# Pabpn1 (Polyadenylate-binding protein 2) in Rattus norvegicus

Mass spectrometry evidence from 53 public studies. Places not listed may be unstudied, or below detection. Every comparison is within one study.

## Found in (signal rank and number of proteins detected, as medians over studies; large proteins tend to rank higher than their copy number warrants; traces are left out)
- testis [#490 of 4400 (2 studies, 400 to 570)]
- atrial cardiomyocytes [#490 of 4400 (1 study)]
- submandibular gland [#890 of 4700 (1 study)]
- lung [#1300 of 7600 (2 studies, 1200 to 1400)]
- oligodendrocyte precursor cells [#990 of 3400 (1 study)]
- INS-1E cells [#1800 of 10000 (1 study)]
- INS-1 cells [#1400 of 5000 (1 study)]
- ovary [#980 of 2400 (1 study)]
- heart primordium [#1700 of 7200 (1 study)]
- NR8383 cells [#1700 of 6000 (1 study)]
- kidney [#1700 of 6200 (4 studies, 1400 to 2800)]
- astrocytes [#1400 of 3700 (1 study)]
- PC12 cells [#1400 of 3700 (2 studies, 1300 to 1500)]
- cardiomyocytes [#1600 of 4700 (2 studies, 1100 to 2000)]
- skeletal muscle [#1500 of 3400 (1 study)]
- bone marrow mesenchymal stromal cells [#2100 of 7300 (1 study)]
- R28 cells [#1700 of 4200 (1 study)]
- liver [#1600 of 3900 (6 studies, 1400 to 2200)]
- cultured neuronal cells [#2100 of 6300 (1 study)]
- right atrium [#2100 of 5700 (1 study)]
- brain [#2100 of 5400 (2 studies, 1300 to 2900)]
- prostate [#1800 of 3900 (1 study)]
- primitive heart tube [#2500 of 7100 (1 study)]
- left atrium [#2400 of 5600 (1 study)]
- spermatids [#2100 of 4200 (1 study)]
- neurointermediate lobe of pituitary [#2900 of 7400 (2 studies, 2800 to 2900)]
- right ventricle [#2500 of 5300 (1 study)]
- cortical neurons [#2400 of 4700 (1 study)]
- left ventricle [#2500 of 5400 (1 study)]
- medial prefrontal cortex [#2400 of 4500 (1 study)]
- spermatocytes [#2400 of 4300 (1 study)]
- RCS cells [#2100 of 3400 (1 study)]
- trigeminal ganglion [#2600 of 4800 (1 study)]
- heart [#2600 of 4500 (6 studies, 1400 to 3300)]
- glomerulus [#3000 of 6200 (1 study)]
- medial amygdala [#2600 of 4500 (1 study)]
- kidney tubules [#3100 of 5900 (1 study)]
- Sertoli cells [#2700 of 4400 (1 study)]
- thymus [#2600 of 3800 (1 study)]
- cerebellum molecular layer [#3100 of 5100 (1 study)]
- hippocampus [#3200 of 5200 (6 studies, 2200 to 3600)]
- spinal cord [#3800 of 6700 (2 studies, 3800 to 3900)]

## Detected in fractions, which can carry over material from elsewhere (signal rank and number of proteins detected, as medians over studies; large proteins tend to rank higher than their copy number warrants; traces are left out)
- INS-1E cells, nucleus [#610 of 9300 (1 study)]
- INS-1E cells, membranes [#1500 of 9300 (1 study)]
- liver, microsomes [#1200 of 5400 (1 study)]
- L6 myoblasts, membranes [#1800 of 6200 (1 study)]

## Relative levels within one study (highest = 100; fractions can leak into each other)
- testis 100, lung 27, kidney 27, skeletal muscle 20
- testis 100, brain 47, liver 31, kidney 28
- microvascular fragment spheroids 100, tumor cell spheroids 62, angiotumoroids 46
- fractions of INS-1E cells: nucleus 100, membranes 19, whole 19, cytoplasm 3

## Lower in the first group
- angiotumoroids of primary rat breast tumor cells co-cultured with adipose-derived microvascular fragments in low-attachment culture vs spheroids of rat adipose-derived microvascular fragments grown in low-attachment culture; angiotumoroid (tumor cells plus microvascular fragments) vs microvascular fragment spheroid: 1.9x (n=4)
- membrane-enriched fraction of rat L6 myoblast cell line differentiated into myotubes; 3 days of differentiation vs undifferentiated myoblasts: 1.3x (n=3)
- membrane-enriched fraction of rat L6 myoblast cell line differentiated into myotubes; 7-day myotubes vs undifferentiated myoblasts: 1.4x (n=3)

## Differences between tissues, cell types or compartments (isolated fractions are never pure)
- Rattus norvegicus INS-1E cells; cytoplasm vs total lysate: 6.9x lower (n=3)
- Rattus norvegicus INS-1E cells; nucleus vs total lysate: 5.2x higher (n=3)
- Rattus norvegicus; testis vs kidney: 3.8x higher (n=4)
- Rattus norvegicus; testis vs liver: 3.2x higher (n=3)